## Proteome of human liver tissue homogenate from surgical resection donors [1-285 of 3707]

Excess liver tissue left over from liver resection surgery was homogenized in a sucrose buffer with a motor-driven pestle. This unfractionated homogenate is the reference material from which microsomes are prepared. It contains every cell type in the liver and the blood held in the tissue.

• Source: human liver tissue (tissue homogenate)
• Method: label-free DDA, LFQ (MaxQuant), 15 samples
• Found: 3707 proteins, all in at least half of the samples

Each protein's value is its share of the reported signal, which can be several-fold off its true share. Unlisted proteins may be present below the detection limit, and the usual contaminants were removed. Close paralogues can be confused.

• CPS1 (Carbamoyl-phosphate synthase [ammonia], mitochondrial)	36000 ppm
• ADH1B (All-trans-retinol dehydrogenase [NAD(+)] ADH1B)	25000 ppm
• HBB (Hemoglobin subunit beta)	22000 ppm
• ALB (Albumin)	22000 ppm
• HBA1 (Hemoglobin subunit alpha)	21000 ppm
• ALDOB (Fructose-bisphosphate aldolase B)	12000 ppm
• ACTG1 (Actin, cytoplasmic 2)	12000 ppm
• CES1 (Liver carboxylesterase 1)	12000 ppm
• HMGCS2 (Hydroxymethylglutaryl-CoA synthase, mitochondrial)	9700 ppm
• EPHX1 (Epoxide hydrolase 1)	8800 ppm
• ADH4 (All-trans-retinol dehydrogenase [NAD(+)] ADH4)	8500 ppm
• GLUD1 (Glutamate dehydrogenase 1, mitochondrial)	8400 ppm
• ALDH1A1 (Aldehyde dehydrogenase 1A1)	7800 ppm
• KRT8 (Keratin, type II cytoskeletal 8)	7000 ppm
• FABP1 (Fatty acid-binding protein, liver)	6800 ppm
• AGXT (Alanine--glyoxylate aminotransferase)	6800 ppm
• FTCD (Formimidoyltransferase-cyclodeaminase)	6700 ppm
• ALDH2 (Aldehyde dehydrogenase, mitochondrial)	6600 ppm
• ATP5F1B (ATP synthase F(1) complex subunit beta, mitochondrial)	6400 ppm
• DCXR (L-xylulose reductase)	6200 ppm
• ASS1 (Argininosuccinate synthase)	6200 ppm
• FASN (Fatty acid synthase)	5700 ppm
• ACAA2 (3-ketoacyl-CoA thiolase, mitochondrial)	5500 ppm
• PEBP1 (Phosphatidylethanolamine-binding protein 1)	5300 ppm
• P4HB (Protein disulfide-isomerase)	5200 ppm
• PCK2 (Phosphoenolpyruvate carboxykinase [GTP], mitochondrial)	5200 ppm
• BHMT (Betaine--homocysteine S-methyltransferase 1)	5100 ppm
• ALDH1L1 (Cytosolic 10-formyltetrahydrofolate dehydrogenase)	5000 ppm
• GSTA1 (Glutathione S-transferase A1)	4700 ppm
• KRT18 (Keratin, type I cytoskeletal 18)	4700 ppm
• ACSL1 (Long-chain-fatty-acid--CoA ligase 1)	4600 ppm
• UGP2 (UTP--glucose-1-phosphate uridylyltransferase)	4400 ppm
• MYH9 (Myosin-9)	4100 ppm
• HSP90B1 (Endoplasmin)	4100 ppm
• ECHS1 (Enoyl-CoA hydratase, mitochondrial)	4000 ppm
• H3-3A (Histone H3.3)	4000 ppm
• GATM (Glycine amidinotransferase, mitochondrial)	4000 ppm
• H2BC14/H2BC15/H2BC9/… (Histone H2B type 1-M)	3800 ppm
• TKFC (Triokinase/FMN cyclase)	3800 ppm
• ACAT1 (Acetyl-CoA acetyltransferase, mitochondrial)	3700 ppm
• ATP5F1A (ATP synthase F(1) complex subunit alpha, mitochondrial)	3700 ppm
• HSPD1 (60 kDa heat shock protein, mitochondrial)	3600 ppm
• CAT (Catalase)	3600 ppm
• H4C1 (Histone H4)	3500 ppm
• EEF1A1/EEF1A1P5 (Elongation factor 1-alpha 1)	3400 ppm
• AOX1 (Aldehyde oxidase)	3400 ppm
• MTHFD1 (C-1-tetrahydrofolate synthase, cytoplasmic)	3400 ppm
• APOA1 (Apolipoprotein A-I)	3400 ppm
• HADHA (Trifunctional enzyme subunit alpha, mitochondrial)	3300 ppm
• PYGL (Glycogen phosphorylase, liver form)	3300 ppm
• ADH1C (Alcohol dehydrogenase 1C)	3300 ppm
• AKR1C1 (Aldo-keto reductase family 1 member C1)	3300 ppm
• PGM1 (Phosphoglucomutase-1)	3300 ppm
• H2AC20/H2AC18/H2AC7 (Histone H2A type 2-C)	3200 ppm
• GAPDH (Glyceraldehyde-3-phosphate dehydrogenase)	3200 ppm
• ARG1 (Arginase-1)	3100 ppm
• ANXA6 (Annexin A6)	3100 ppm
• EHHADH (Peroxisomal bifunctional enzyme)	3000 ppm
• CALR (Calreticulin)	3000 ppm
• PRDX6 (Peroxiredoxin-6)	3000 ppm
• FBP1 (Fructose-1,6-bisphosphatase 1)	2900 ppm
• IDH1 (Isocitrate dehydrogenase [NADP] cytoplasmic)	2800 ppm
• ABAT (4-aminobutyrate aminotransferase, mitochondrial)	2800 ppm
• C3 (Complement C3)	2700 ppm
• TF (Serotransferrin)	2700 ppm
• PC (Pyruvate carboxylase, mitochondrial)	2700 ppm
• ALDH4A1 (Delta-1-pyrroline-5-carboxylate dehydrogenase, mitochondrial)	2700 ppm
• ALDH6A1 (Methylmalonate-semialdehyde/malonate-semialdehyde dehydrogenase [acylating], mitochondrial)	2600 ppm
• OTC (Ornithine transcarbamylase, mitochondrial)	2600 ppm
• HSP90AA1 (Heat shock protein HSP 90-alpha)	2600 ppm
• LDHA (L-lactate dehydrogenase A chain)	2500 ppm
• GRHPR (Glyoxylate reductase/hydroxypyruvate reductase)	2500 ppm
• GOT2 (Aspartate aminotransferase, mitochondrial)	2500 ppm
• HPD (4-hydroxyphenylpyruvate dioxygenase)	2400 ppm
• CBR1 (Carbonyl reductase [NADPH] 1)	2400 ppm
• TUBA1B (Tubulin alpha-1B chain)	2300 ppm
• ACY1 (Aminoacylase-1)	2300 ppm
• COL6A3 (Collagen alpha-3(VI) chain)	2300 ppm
• UGT2B7 (UDP-glucuronosyltransferase 2B7)	2300 ppm
• SOD1 (Superoxide dismutase [Cu-Zn])	2300 ppm
• SHMT1 (Serine hydroxymethyltransferase, cytosolic)	2300 ppm
• HSPA5 (Endoplasmic reticulum chaperone BiP)	2300 ppm
• ETFA (Electron transfer flavoprotein subunit alpha, mitochondrial)	2200 ppm
• ENO1 (Alpha-enolase)	2200 ppm
• SPTAN1 (Spectrin alpha chain, non-erythrocytic 1)	2200 ppm
• PDIA3 (Protein disulfide-isomerase A3)	2200 ppm
• TPI1 (Triosephosphate isomerase)	2200 ppm
• ACTN4 (Alpha-actinin-4)	2100 ppm
• GOT1 (Aspartate aminotransferase, cytoplasmic)	2100 ppm
• AGL (Glycogen debranching enzyme)	2100 ppm
• SLC27A5 (Long-chain fatty acid transport protein 5)	2100 ppm
• TST (Thiosulfate sulfurtransferase)	2100 ppm
• CYB5A (Cytochrome b5)	2100 ppm
• SLC25A5 (ADP/ATP translocase 2)	2100 ppm
• SORD (Sorbitol dehydrogenase)	2100 ppm
• AKR1A1 (Aldo-keto reductase family 1 member A1)	2100 ppm
• ACSM2B (Acyl-coenzyme A synthetase ACSM2B, mitochondrial)	2000 ppm
• MTTP (Microsomal triglyceride transfer protein large subunit)	2000 ppm
• GANAB (Neutral alpha-glucosidase AB)	2000 ppm
• RIDA (2-iminobutanoate/2-iminopropanoate deaminase)	2000 ppm
• SELENBP1 (Methanethiol oxidase)	2000 ppm
• FMO3 (Flavin-containing monooxygenase 3)	2000 ppm
• GSTO1 (Glutathione S-transferase omega-1)	2000 ppm
• HSD17B6 (17-beta-hydroxysteroid dehydrogenase type 6)	2000 ppm
• FTL (Ferritin light chain)	2000 ppm
• HSPA8 (Heat shock cognate 71 kDa protein)	1900 ppm
• PRDX1 (Peroxiredoxin-1)	1900 ppm
• HADH (Hydroxyacyl-coenzyme A dehydrogenase, mitochondrial)	1900 ppm
• IQGAP2 (Ras GTPase-activating-like protein IQGAP2)	1900 ppm
• HSPE1 (10 kDa heat shock protein, mitochondrial)	1900 ppm
• EEF2 (Elongation factor 2)	1800 ppm
• CTSD (Cathepsin D)	1800 ppm
• ASL (Argininosuccinate lyase)	1800 ppm
• ADH6 (Alcohol dehydrogenase 6)	1800 ppm
• APOB (Apolipoprotein B-100)	1800 ppm
• MPST (3-mercaptopyruvate sulfurtransferase)	1800 ppm
• PDIA4 (Protein disulfide-isomerase A4)	1800 ppm
• SERPINA1 (Alpha-1-antitrypsin)	1800 ppm
• ALDH7A1 (Alpha-aminoadipic semialdehyde dehydrogenase)	1800 ppm
• CYP2A6 (Cytochrome P450 2A6)	1800 ppm
• CA2 (Carbonic anhydrase 2)	1800 ppm
• IDH2 (Isocitrate dehydrogenase [NADP], mitochondrial)	1700 ppm
• HSPA9 (Stress-70 protein, mitochondrial)	1700 ppm
• RPS27A (Ubiquitin-ribosomal protein eS31 fusion protein)	1700 ppm
• PKLR (Pyruvate kinase PKLR)	1700 ppm
• DECR1 (2,4-dienoyl-CoA reductase [(3E)-enoyl-CoA-producing], mitochondrial)	1700 ppm
• ECH1 (Delta(3,5)-Delta(2,4)-dienoyl-CoA isomerase, mitochondrial)	1700 ppm
• HADHB (Trifunctional enzyme subunit beta, mitochondrial)	1700 ppm
• FGA (Fibrinogen alpha chain)	1600 ppm
• PGK1 (Phosphoglycerate kinase 1)	1600 ppm
• HAO1 (2-Hydroxyacid oxidase 1)	1600 ppm
• PFN1 (Profilin-1)	1600 ppm
• ACO1 (Cytoplasmic aconitate hydratase)	1600 ppm
• SLC25A13 (Electrogenic aspartate/glutamate antiporter SLC25A13, mitochondrial)	1600 ppm
• NNT (NAD(P) transhydrogenase, mitochondrial)	1500 ppm
• ACADSB (Short/branched chain specific acyl-CoA dehydrogenase, mitochondrial)	1500 ppm
• SPTBN1 (Spectrin beta chain, non-erythrocytic 1)	1500 ppm
• CYP2C8 (Cytochrome P450 2C8)	1500 ppm
• MAOB (Amine oxidase [flavin-containing] B)	1500 ppm
• FLNB (Filamin-B)	1500 ppm
• PTGR1 (Prostaglandin reductase 1)	1500 ppm
• HSD17B4 (Peroxisomal multifunctional enzyme type 2)	1500 ppm
• RRBP1 (Ribosome-binding protein 1)	1500 ppm
• PRDX2 (Peroxiredoxin-2)	1500 ppm
• MDH2 (Malate dehydrogenase, mitochondrial)	1500 ppm
• VIM (Vimentin)	1500 ppm
• TUBB4B (Tubulin beta-4B chain)	1400 ppm
• ETFB (Electron transfer flavoprotein subunit beta)	1400 ppm
• ACADVL (Very long-chain specific acyl-CoA dehydrogenase, mitochondrial)	1400 ppm
• SOD2 (Superoxide dismutase [Mn], mitochondrial)	1400 ppm
• CNDP2 (Cytosolic non-specific dipeptidase)	1400 ppm
• KHK (Ketohexokinase)	1400 ppm
• FTH1 (Ferritin heavy chain)	1400 ppm
• RPN1 (Dolichyl-diphosphooligosaccharide--protein glycosyltransferase subunit 1)	1400 ppm
• C4B (Complement C4-B)	1400 ppm
• CANX (Calnexin)	1400 ppm
• SCP2 (Sterol carrier protein 2)	1400 ppm
• FAH (Fumarylacetoacetase)	1300 ppm
• SARDH (Sarcosine dehydrogenase, mitochondrial)	1300 ppm
• FN1 (Fibronectin)	1300 ppm
• AKR7A3 (Aldo-keto reductase family 7 member A3)	1300 ppm
• BLVRB (Flavin reductase (NADPH))	1300 ppm
• SULT2A1 (Sulfotransferase 2A1)	1300 ppm
• IGHG1 (Immunoglobulin heavy constant gamma 1)	1300 ppm
• CLTC (Clathrin heavy chain 1)	1300 ppm
• ANXA4 (Annexin A4)	1300 ppm
• CYP2C9 (Cytochrome P450 2C9)	1300 ppm
• MAT1A (S-adenosylmethionine synthase isoform type-1)	1300 ppm
• H1-4 (Histone H1.4)	1300 ppm
• ADH1A (Alcohol dehydrogenase 1A)	1300 ppm
• FH (Fumarate hydratase, mitochondrial)	1300 ppm
• CRYZ (Quinone oxidoreductase)	1300 ppm
• GLYAT (Glycine N-acyltransferase)	1200 ppm
• ADH5 (Alcohol dehydrogenase class-3)	1200 ppm
• GPI (Glucose-6-phosphate isomerase)	1200 ppm
• PLEC (Plectin)	1200 ppm
• PHGDH (D-3-phosphoglycerate dehydrogenase)	1200 ppm
• ACADM (Medium-chain specific acyl-CoA dehydrogenase, mitochondrial)	1200 ppm
• CMBL (Carboxymethylenebutenolidase homolog)	1200 ppm
• GPT (Alanine aminotransferase 1)	1200 ppm
• ACADS (Short-chain specific acyl-CoA dehydrogenase, mitochondrial)	1200 ppm
• CA1 (Carbonic anhydrase 1)	1200 ppm
• HP (Haptoglobin)	1200 ppm
• PDIA6 (Protein disulfide-isomerase A6)	1200 ppm
• PHB2 (Prohibitin-2)	1200 ppm
• AHNAK (Neuroblast differentiation-associated protein AHNAK)	1100 ppm
• CALM2 (Calmodulin)	1100 ppm
• ALDH5A1 (Succinate-semialdehyde dehydrogenase, mitochondrial)	1100 ppm
• SULT1A1 (Sulfotransferase 1A1)	1100 ppm
• AIFM1 (Apoptosis-inducing factor 1, mitochondrial)	1100 ppm
• ACAA1 (3-ketoacyl-CoA thiolase, peroxisomal)	1100 ppm
• EPHX2 (Bifunctional epoxide hydrolase 2)	1100 ppm
• DPYS (Dihydropyrimidinase)	1100 ppm
• PPIB (Peptidyl-prolyl cis-trans isomerase B)	1100 ppm
• RDH16 (Retinol dehydrogenase 16)	1100 ppm
• PHB1 (Prohibitin 1)	1100 ppm
• YWHAE (14-3-3 protein epsilon)	1100 ppm
• GPD1 (Glycerol-3-phosphate dehydrogenase [NAD(+)], cytoplasmic)	1100 ppm
• TLN1 (Talin-1)	1100 ppm
• UGT2B15 (UDP-glucuronosyltransferase 2B15)	1100 ppm
• LMNA (Prelamin-A/C)	1100 ppm
• A2M (Alpha-2-macroglobulin)	1100 ppm
• DDT/DDTL (D-dopachrome decarboxylase)	1100 ppm
• ABHD14B (Putative protein-lysine deacylase ABHD14B)	1100 ppm
• LAP3 (Cytosol aminopeptidase)	1100 ppm
• POR (NADPH--cytochrome P450 reductase)	1100 ppm
• NADK2 (NAD kinase 2, mitochondrial)	1000 ppm
• HGD (Homogentisate 1,2-dioxygenase)	1000 ppm
• CYP3A4 (Cytochrome P450 3A4)	1000 ppm
• CYP4F3 (Cytochrome P450 4F3)	1000 ppm
• FGB (Fibrinogen beta chain)	1000 ppm
• DBI (Acyl-CoA-binding protein)	1000 ppm
• ALDH1B1 (Aldehyde dehydrogenase X, mitochondrial)	1000 ppm
• UGT1A4 (UDP-glucuronosyltransferase 1A4)	1000 ppm
• HSD17B13 (17-beta-hydroxysteroid dehydrogenase 13)	1000 ppm
• CYP2E1 (Cytochrome P450 2E1)	990 ppm
• GSTA2 (Glutathione S-transferase A2)	990 ppm
• SUCLG2 (Succinate--CoA ligase [GDP-forming] subunit beta, mitochondrial)	990 ppm
• MT-CO2 (Cytochrome c oxidase subunit 2)	990 ppm
• VCP (Transitional endoplasmic reticulum ATPase)	980 ppm
• ALDH8A1 (2-aminomuconic semialdehyde dehydrogenase)	980 ppm
• FGG (Fibrinogen gamma chain)	980 ppm
• TGM2 (Protein-glutamine gamma-glutamyltransferase 2)	980 ppm
• ANXA5 (Annexin A5)	960 ppm
• DMGDH (Dimethylglycine dehydrogenase, mitochondrial)	960 ppm
• TPP1 (Tripeptidyl-peptidase 1)	950 ppm
• MSN (Moesin)	950 ppm
• GDI2 (Rab GDP dissociation inhibitor beta)	950 ppm
• AKR1C4 (Aldo-keto reductase family 1 member C4)	940 ppm
• HAAO (3-hydroxyanthranilate 3,4-dioxygenase)	940 ppm
• RPN2 (Dolichyl-diphosphooligosaccharide--protein glycosyltransferase subunit 2)	940 ppm
• SHMT2 (Serine hydroxymethyltransferase, mitochondrial)	930 ppm
• GLDC (Glycine dehydrogenase (decarboxylating), mitochondrial)	930 ppm
• HSD17B10 (3-hydroxyacyl-CoA dehydrogenase type-2)	920 ppm
• CYP1A2 (Cytochrome P450 1A2)	920 ppm
• AHCY (Adenosylhomocysteinase)	910 ppm
• HSPB1 (Heat shock protein beta-1)	910 ppm
• HBD (Hemoglobin subunit delta)	900 ppm
• BDH1 (D-beta-hydroxybutyrate dehydrogenase, mitochondrial)	890 ppm
• IGHA1 (Immunoglobulin heavy constant alpha 1)	890 ppm
• CRYL1 (Lambda-crystallin homolog)	890 ppm
• HSP90AB1 (Heat shock protein HSP 90-beta)	880 ppm
• ACOX2 (Peroxisomal acyl-coenzyme A oxidase 2)	870 ppm
• PSME1 (Proteasome activator complex subunit 1)	870 ppm
• UGT2B4 (UDP-glucuronosyltransferase 2B4)	870 ppm
• FMO5 (Flavin-containing monooxygenase 5)	860 ppm
• ACO2 (Aconitate hydratase, mitochondrial)	850 ppm
• PBLD (Phenazine biosynthesis-like domain-containing protein)	840 ppm
• ALDH9A1 (4-trimethylaminobutyraldehyde dehydrogenase)	840 ppm
• UPB1 (Beta-ureidopropionase)	830 ppm
• TKT (Transketolase)	820 ppm
• PGAM1 (Phosphoglycerate mutase 1)	810 ppm
• COL6A1 (Collagen alpha-1(VI) chain)	810 ppm
• SND1 (Staphylococcal nuclease domain-containing protein 1)	810 ppm
• HIBCH (3-hydroxyisobutyryl-CoA hydrolase, mitochondrial)	800 ppm
• PARK7 (Parkinson disease protein 7)	800 ppm
• GALK1 (Galactokinase)	790 ppm
• S100A9 (Protein S100-A9)	790 ppm
• TMT1A (Thiol S-methyltransferase TMT1A)	790 ppm
• UROC1 (Urocanate hydratase)	790 ppm
• GBE1 (1,4-alpha-glucan-branching enzyme)	790 ppm
• VDAC1 (Non-selective voltage-gated ion channel VDAC1)	780 ppm
• ALAD (Delta-aminolevulinic acid dehydratase)	780 ppm
• NAPRT (Nicotinate phosphoribosyltransferase)	780 ppm
• CYP4A11 (Cytochrome P450 4A11)	780 ppm
• UBA1 (Ubiquitin-like modifier-activating enzyme 1)	770 ppm
• CES2 (Cocaine esterase)	760 ppm
• UGDH (UDP-glucose 6-dehydrogenase)	760 ppm
• HNRNPA2B1 (Heterogeneous nuclear ribonucleoproteins A2/B1)	760 ppm
• MOV10 (Helicase MOV-10)	760 ppm
• TPM3 (Tropomyosin alpha-3 chain)	750 ppm
• NNMT (Nicotinamide N-methyltransferase)	750 ppm
• NIPSNAP1 (Protein NipSnap homolog 1)	750 ppm
• PAH (Phenylalanine-4-hydroxylase)	750 ppm
• QDPR (Dihydropteridine reductase)	750 ppm
• ETFDH (Electron transfer flavoprotein-ubiquinone oxidoreductase, mitochondrial)	740 ppm
• YWHAZ (14-3-3 protein zeta/delta)	740 ppm
• MDH1 (Malate dehydrogenase, cytoplasmic)	740 ppm
• ALDH3A2 (Aldehyde dehydrogenase family 3 member A2)	730 ppm
• HSPG2 (Basement membrane-specific heparan sulfate proteoglycan core protein)	730 ppm
• EEF1G (Elongation factor 1-gamma)	720 ppm
• HSD11B1 (11-beta-hydroxysteroid dehydrogenase 1)	720 ppm
• CYB5R3 (NADH-cytochrome b5 reductase 3)	720 ppm
• SDHA (Succinate dehydrogenase [ubiquinone] flavoprotein subunit, mitochondrial)	710 ppm
• SLC27A2 (Long-chain fatty acid transport protein 2)	710 ppm

Carbamoyl-phosphate synthase, the first enzyme of the urea cycle, is the most abundant protein, and argininosuccinate synthase, albumin and alcohol dehydrogenase 1B also rank high, as expected for hepatocyte-rich tissue. Haemoglobin alpha and beta are among the top rows because of blood retained in the tissue, not hepatocyte expression.